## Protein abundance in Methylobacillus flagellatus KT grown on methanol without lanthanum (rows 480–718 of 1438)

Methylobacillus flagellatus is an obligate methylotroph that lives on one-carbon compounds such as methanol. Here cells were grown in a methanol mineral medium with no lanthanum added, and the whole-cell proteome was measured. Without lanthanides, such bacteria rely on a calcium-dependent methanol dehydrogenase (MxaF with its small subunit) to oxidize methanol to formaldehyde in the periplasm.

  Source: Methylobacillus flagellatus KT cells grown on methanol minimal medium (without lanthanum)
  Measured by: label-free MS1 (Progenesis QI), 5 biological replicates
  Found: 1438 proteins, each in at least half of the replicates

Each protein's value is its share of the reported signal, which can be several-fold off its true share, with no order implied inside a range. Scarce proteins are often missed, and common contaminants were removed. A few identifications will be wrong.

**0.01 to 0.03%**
  acpP Acyl carrier protein [Q1H165]
  cheB Protein-glutamate methylesterase/protein-glutamine glutaminase [Q1GZZ0]
  cysS Cysteine--tRNA ligase [Q1H417]
  dcd dCTP deaminase [Q1H2F9]
  ddl D-alanine--D-alanine ligase [Q1GZ04]
  def Peptide deformylase [Q1H4X9]
  dksA RNA polymerase-binding transcription factor DksA [Q1GXD1]
  erpA Putative iron-sulfur cluster insertion protein ErpA [Q1GXC7]
  fabH 3-oxoacyl-[acyl-carrier-protein] synthase 3 [Q1H162]
  ftsY Signal recognition particle receptor FtsY [Q1H3D6]
  gatC Aspartyl/glutamyl-tRNA(Asn/Gln) amidotransferase subunit C [Q1GYD2]
  glmM Phosphoglucosamine mutase [Q1H384]
  gltX Glutamate--tRNA ligase [Q1H0X9]
  glyQ Glycine--tRNA ligase alpha subunit [Q1H3M2]
  gmhA Phosphoheptose isomerase [Q1H399]
  gmk Guanylate kinase [Q1GXB9]
  gpsA Glycerol-3-phosphate dehydrogenase [NAD(P)+] [Q1GZ87]
  hemE Uroporphyrinogen decarboxylase [Q1GXV8]
  hisZ ATP phosphoribosyltransferase regulatory subunit [Q1H0Y5]
  hldD ADP-L-glycero-D-manno-heptose-6-epimerase [Q1H398]
  hldE Bifunctional protein HldE [Q1H3A0]
  hrcA Heat-inducible transcription repressor HrcA [Q1H396]
  htpX Protease HtpX homolog [Q1H4Y1]
  ilvA L-threonine dehydratase [Q1GXJ6]
  ispG 4-hydroxy-3-methylbut-2-en-1-yl diphosphate synthase (flavodoxin) [Q1H0U9]
  kdsA 2-dehydro-3-deoxyphosphooctonate aldolase [Q1H010]
  lapB Lipopolysaccharide assembly protein B [Q1H2F1]
  lepA1 Elongation factor 4 [Q1H2L5]
  leuD 3-isopropylmalate dehydratase small subunit [Q1H0L5]
  lpxA Acyl-[acyl-carrier-protein]--UDP-N-acetylglucosamine O-acyltransferase [Q1H151]
  lpxD UDP-3-O-acylglucosamine N-acyltransferase [Q1H149]
  metXS Homoserine O-succinyltransferase [Q1GYE2]
  Mfla_0042 dITP/XTP pyrophosphatase [Q1GXA5]
  Mfla_0046 YicC family protein [Q1GXC1]
  Mfla_0093 UPF0033 domain-containing protein [Q1GXG5]
  Mfla_0188 LysM domain-containing protein [Q1H4X8]
  Mfla_0208 SAM_MT_RSMB_NOP domain-containing protein [Q1H4V8]
  Mfla_0236 Methylation [Q1H4T0]
  Mfla_0237 ABC transporter domain-containing protein [Q1H4S9]
  Mfla_0244 Transcriptional regulator, BolA protein family [Q1H4S2]
  Mfla_0261 Periplasmic serine endoprotease DegP-like [Q1H4Q5]
  Mfla_0264 Stringent starvation protein B [Q1H4Q2]
  Mfla_0338 Oxidoreductase alpha (Molybdopterin) subunit [Q1H4H8]
  Mfla_0359 Cytokinin riboside 5'-monophosphate phosphoribohydrolase [Q1H4F7]
  Mfla_0426 ABC-type Co2+ transport system periplasmic component-like protein [Q1H491]
  Mfla_0471 PfkB domain-containing protein [Q1H446]
  Mfla_0475 Thioredoxin domain-containing protein [Q1H442]
  Mfla_0476 FAD-binding PCMH-type domain-containing protein [Q1H441]
  Mfla_0520 HAD-superfamily subfamily IB, PSPase-like protein [Q1H3Z7]
  Mfla_0525 Phospho-2-dehydro-3-deoxyheptonate aldolase [Q1H3Z2]
  Mfla_0576 Putative site-specific recombinase, prophage insertion [Q1H3U1]
  Mfla_0584 Microcin-processing peptidase 1 [Q1H3T3]
  Mfla_0602 CRISPR-associated protein, Csd5d family [Q1H3R5]
  Mfla_0650 PhoH domain-containing protein [Q1H3L7]
  Mfla_0714 Cupin_3 domain-containing protein [Q1H3F5]
  Mfla_0723 FAD-binding PCMH-type domain-containing protein [Q1H3E6]
  Mfla_0775 DNA repair protein RecN [Q1H394]
  Mfla_0811 Serine acetyltransferase [Q1H358]
  Mfla_0813 Inositol-1-monophosphatase [Q1H356]
  Mfla_0847 Elongation factor-1 alpha [Q1H2M8]
  Mfla_0861 Signal peptidase I [Q1H2L4]
  Mfla_0877 MotA_ExbB domain-containing protein [Q1H2J8]
  Mfla_0890 Lipoprotein [Q1H2I5]
  Mfla_0915 OKR_DC_1 domain-containing protein [Q1H2G0]
  Mfla_0920 Iron-sulfur cluster carrier protein [Q1H2F5]
  Mfla_0956 DUF3617 domain-containing protein [Q1H2B9]
  Mfla_1140 Periplasmic protein [Q1H279]
  Mfla_1214 GFO_IDH_MocA domain-containing protein [Q1H205]
  Mfla_1224 Ribonucleoside-diphosphate reductase class Ia beta subunit [Q1H1Z5]
  Mfla_1227 DUF1840 domain-containing protein [Q1H1Z2]
  Mfla_1234 RNB domain-containing protein [Q1H1Y5]
  Mfla_1238 Peptidase M1, alanyl aminopeptidase [Q1H1Y1]
  Mfla_1245 Methyl-accepting chemotaxis sensory transducer [Q1H1X4]
  Mfla_1253 TonB-dependent receptor [Q1H1W6]
  Mfla_1257 DEAD/DEAH box helicase-like protein [Q1H1W2]
  Mfla_1258 DEAD/DEAH box helicase-like protein [Q1H1W1]
  Mfla_1272 NAD(P)-bd_dom domain-containing protein [Q1H1U7]
  Mfla_1294 COX1 domain-containing protein [Q1H1S5]
  Mfla_1296 Putative ecotin-like protein [Q1H1S3]
  Mfla_1323 HAD-superfamily hydrolase, subfamily IA, variant 1 [Q1H1P6]
  Mfla_1370 Alpha-amylase [Q1H1J9]
  Mfla_1382 Beta-lactamase-like protein [Q1H1I7]
  Mfla_1406 Conserved TM helix [Q1H1G3]
  Mfla_1491 Arsenical pump-driving ATPase [Q1H178]
  Mfla_1678 Cyclopropane-fatty-acyl-phospholipid synthase [Q1H0P1]
  Mfla_1679 PAPS_reduct domain-containing protein [Q1H0P0]
  Mfla_1686 Chorismate mutase / prephenate dehydratase [Q1H0N3]
  Mfla_1723 GSDH domain-containing protein [Q1H0J6]
  Mfla_1826 LysM domain-containing protein [Q1H094]
  Mfla_1861 Cysteine synthase [Q1H059]
  Mfla_1865 Peptidase_M48 domain-containing protein [Q1H055]
  Mfla_1872 Pseudouridine synthase [Q1H048]
  Mfla_1936 CheA signal transduction histidine kinases [Q1GZY4]
  Mfla_1937 Response regulatory domain-containing protein [Q1GZY3]
  Mfla_1978 Flagellar M-ring protein [Q1GZU2]
  Mfla_2013 DUF1972 domain-containing protein [Q1GZQ7]
  Mfla_2017 Glyco_trans_2-like domain-containing protein [Q1GZQ3]
  Mfla_2020 PS_pyruv_trans domain-containing protein [Q1GZQ0]
  Mfla_2026 Polysaccharide export protein [Q1GZP4]
  Mfla_2038 MxaA, protein involved in Ca2+ insertion into methanol dehydrogenase [Q1GZN2]
  Mfla_2107 T2SP_E domain-containing protein [Q1GZG3]
  Mfla_2154 Methyl-accepting chemotaxis sensory transducer [Q1GZB6]
  Mfla_2286 PhnO [Q1GYY4]
  Mfla_2314 Pyrrolo-quinoline quinone [Q1GYV6]
  Mfla_2319 UPF0176 protein Mfla_2319 [Y2319_METFK]
  Mfla_2357 SnoaL-like domain-containing protein [Q1GYR3]
  Mfla_2386 CxxC_CXXC_SSSS domain-containing protein [Q1GYN6]
  Mfla_2433 GyrI-like small molecule binding domain-containing protein [Q1GYI9]
  Mfla_2439 Hemolysin-type calcium-binding region [Q1GYI3]
  Mfla_2457 STN domain-containing protein [Q1GYG5]
  Mfla_2460 Fimbrial assembly [Q1GYG2]
  Mfla_2462 Penicillin-binding protein 1A [Q1GYG0]
  Mfla_2464 Delta-aminolevulinic acid dehydratase [Q1GYF8]
  Mfla_2509 Methionine synthase [Q1GYB3]
  Mfla_2528 DUF937 domain-containing protein [Q1GY94]
  Mfla_2531 rADc domain-containing protein [Q1GY91]
  Mfla_2541 Vitamin B12-dependent ribonucleotide reductase [Q1GY81]
  Mfla_2641 Carrier domain-containing protein [Q1GXY3]
  Mfla_2662 Phos_pyr_kin domain-containing protein [Q1GXW2]
  Mfla_2710 HTH cro/C1-type domain-containing protein [Q1GXR4]
  msrB Peptide methionine sulfoxide reductase MsrB [Q1GXK9]
  murF UDP-N-acetylmuramoyl-tripeptide--D-alanyl-D-alanine ligase [Q1GYZ7]
  nadA Quinolinate synthase A [Q1GYP1]
  nudJ Phosphatase NudJ [Q1GZF6]
  obg GTPase Obg [Q1GZ53]
  orn Oligoribonuclease [Q1H196]
  pcnB Poly(A) polymerase I [Q1H3R7]
  proA Gamma-glutamyl phosphate reductase [Q1GZB2]
  proC Pyrroline-5-carboxylate reductase [Q1GZG1]
  purU Formyltetrahydrofolate deformylase [Q1GYI8]
  pyrE Orotate phosphoribosyltransferase [Q1GYD7]
  pyrF Orotidine 5'-phosphate decarboxylase [Q1H2F2]
  queE 7-carboxy-7-deazaguanine synthase [Q1GYT4]
  rbfA Ribosome-binding factor A [Q1GXD5]
  ribB 3,4-dihydroxy-2-butanone 4-phosphate synthase [Q1GZH2]
  rnr Ribonuclease R [Q1H0U3]
  serC Phosphoserine aminotransferase [Q1H0N2]
  surE 5'-nucleotidase SurE [Q1H096]
  thrB Homoserine kinase [Q9RAM6]
  thrS Threonine--tRNA ligase [Q1GZR7]
  trpE Anthranilate synthase component 1 [Q1GYF1]
  ubiE Ubiquinone/menaquinone biosynthesis C-methyltransferase UbiE [Q1H3H1]
  ubiG Ubiquinone biosynthesis O-methyltransferase [Q1H0Z3]
  xseB Exodeoxyribonuclease 7 small subunit [Q1GZD9]

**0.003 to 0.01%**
  aroC Chorismate synthase [Q1GZD3]
  bamD Outer membrane protein assembly factor BamD [Q1H0V6]
  dxs 1-deoxy-D-xylulose-5-phosphate synthase [Q1GZD7]
  fbp Fructose-1,6-bisphosphatase class 1 [Q1H3T1]
  fliA RNA polymerase sigma factor FliA [Q1GZX2]
  fmt Methionyl-tRNA formyltransferase [Q1H4Y0]
  glgC Glucose-1-phosphate adenylyltransferase [Q1H1K1]
  glmU Bifunctional protein GlmU [Q1GXN2]
  hemC Porphobilinogen deaminase [Q1GXA1]
  hemH Ferrochelatase [Q1H397]
  hisC Histidinol-phosphate aminotransferase [Q1H0N5]
  hisH Imidazole glycerol phosphate synthase subunit HisH [Q1H4R4]
  ihfB Integration host factor subunit beta [Q1H2E9]
  ligA DNA ligase [Q1H1G6]
  lptA Lipopolysaccharide export system protein LptA [Q1H526]
  Mfla_0007 Polyketide_cyc domain-containing protein [Q1GXK4]
  Mfla_0050 (P)ppGpp synthetase I (GTP pyrophosphokinase), SpoT/RelA [Q1GXB7]
  Mfla_0116 DUF2149 domain-containing protein [Q1GXI0]
  Mfla_0126 EVE domain-containing protein [Q1GXI7]
  Mfla_0138 Phosphatase kdsC [Q1H528]
  Mfla_0146 PTS EIIA type-4 domain-containing protein [Q1H520]
  Mfla_0168 Biotin_lipoyl_2 domain-containing protein [Q1H4Z8]
  Mfla_0173 Nitroreductase domain-containing protein [Q1H4Z3]
  Mfla_0181 Two component, sigma54 specific, transcriptional regulator, Fis family [Q1H4Y5]
  Mfla_0197 DUF484 family protein [Q1H4W9]
  Mfla_0204 Regulatory inactivation of DnaA Hda protein [Q1H4W2]
  Mfla_0400 Aldo_ket_red domain-containing protein [Q1H4B6]
  Mfla_0417 TPM_phosphatase domain-containing protein [Q1H4A0]
  Mfla_0643 D,D-heptose 1,7-bisphosphate phosphatase [Q1H3M4]
  Mfla_0681 TPR_REGION domain-containing protein [Q1H3I8]
  Mfla_0682 ABC transporter domain-containing protein [Q1H3I7]
  Mfla_0684 ABC_transp_aux domain-containing protein [Q1H3I5]
  Mfla_0700 Dynamin N-terminal domain-containing protein [Q1H3G9]
  Mfla_0784 Dihydropteroate synthase [Q1H385]
  Mfla_0846 Haloacid dehalogenase-like hydrolase domain-containing protein 2 [Q1H2M9]
  Mfla_0858 Sigma E regulatory protein, MucB/RseB [Q1H2L7]
  Mfla_0876 Protein TonB [Q1H2J9]
  Mfla_0884 Transmembrane protein [Q1H2J1]
  Mfla_0903 Aminotran_1_2 domain-containing protein [Q1H2H2]
  Mfla_1169 Cardiolipin synthetase 2 [Q1H250]
  Mfla_1215 Type I restriction enzyme R Protein [Q1H204]
  Mfla_1220 Type I restriction-modification system, M subunit [Q1H1Z9]
  Mfla_1268 Mannose-6-phosphate isomerase, type 2 [Q1H1V1]
  Mfla_1330 Replicative DNA helicase [Q1H1N9]
  Mfla_1372 Glycosyl transferase, family 2 [Q1H1J7]
  Mfla_1395 HTH Mu-type domain-containing protein [Q1H1H4]
  Mfla_1399 Sulfatase domain-containing protein [Q1H1H0]
  Mfla_1467 Probable 6-oxopurine nucleoside phosphorylase [Q1H1A2]
  Mfla_1617 ABC transporter domain-containing protein [Q1H0V2]
  Mfla_1646 4a-hydroxytetrahydrobiopterin dehydratase [Q1H0S3]
  Mfla_1649 Hydantoinase_A domain-containing protein [Q1H0S0]
  Mfla_1672 Uncharacterized conserved protein UCP030820 [Q1H0P7]
  Mfla_1706 Nucleotide-binding protein Mfla_1706 [Q1H0L3]
  Mfla_1780 Uncharacterized protein [Q1H0D9]
  Mfla_1801 NAD(P)-bd_dom domain-containing protein [Q1H0B9]
  Mfla_1828 Thioredoxin [Q1H092]
  Mfla_1879 YCII domain-containing protein [Q1H041]
  Mfla_1904 GCV_T domain-containing protein [Q1H016]
  Mfla_1972 Flagellar protein FliL [Q1GZU8]
  Mfla_2014 Glycoside hydrolase, family 5 [Q1GZQ6]
  Mfla_2015 Glycosyl transferase, group 1 [Q1GZQ5]
  Mfla_2029 Exopolysaccharide biosynthesis operon protein EpsL [Q1GZP1]
  Mfla_2088 UPF0434 protein Mfla_2088 [Q1GZI2]
  Mfla_2124 40-residue YVTN beta-propeller repeat [Q1GZE6]
  Mfla_2148 APH domain-containing protein [Q1GZC2]
  Mfla_2186 Glutaredoxin [Q1GZ84]
  Mfla_2222 Biotin_lipoyl_2 domain-containing protein [Q1GZ48]
  Mfla_2261 Lytic transglycosylase, catalytic [Q1GZ09]
  Mfla_2297 Molybdopterin molybdenumtransferase [Q1GYX3]
  Mfla_2368 MlaD domain-containing protein [Q1GYQ2]
  Mfla_2438 MotA/TolQ/ExbB proton channel domain-containing protein [Q1GYI4]
  Mfla_2526 AsmA [Q1GY96]
  Mfla_2558 Transcriptional regulator, IclR family [Q1GY64]
  Mfla_2573 Isochorismatase domain-containing protein [Q1GY49]
  Mfla_2581 HTH marR-type domain-containing protein [Q1GY41]
  Mfla_2655 Response regulator receiver (CheY-like) modulated metal dependent phosphohydrolase [Q1GXW9]
  Mfla_2661 Cation_ATPase_N domain-containing protein [Q1GXW3]
  mscL Large-conductance mechanosensitive channel [Q1H3M0]
  murA UDP-N-acetylglucosamine 1-carboxyvinyltransferase [Q1H4S0]
  polA DNA polymerase I [Q1H4F8]
  prfC Peptide chain release factor 3 [Q1H0I2]
  prmA Ribosomal protein L11 methyltransferase [Q1GX86]
  proB Glutamate 5-kinase [Q1GZ54]
  psd Phosphatidylserine decarboxylase proenzyme [Q1GZE8]
  purT Formate-dependent phosphoribosylglycinamide formyltransferase [Q1H1W4]
  pyrB Aspartate carbamoyltransferase catalytic subunit [Q1GZG8]
  pyrC Dihydroorotase [Q1GYZ0]
  pyrD Dihydroorotate dehydrogenase (quinone) [Q1H411]
  queF NADPH-dependent 7-cyano-7-deazaguanine reductase [Q1H1G9]
  rimP Ribosome maturation factor RimP [Q1GXD8]
  rlmB 23S rRNA (guanosine-2'-O-)-methyltransferase RlmB [Q1H0U4]
  secF Protein-export membrane protein SecF [Q1H406]
  surA Chaperone SurA [Q1GZC0]
  tgt Queuine tRNA-ribosyltransferase [Q1H403]
  uvrA UvrABC system protein A [Q1GYJ6]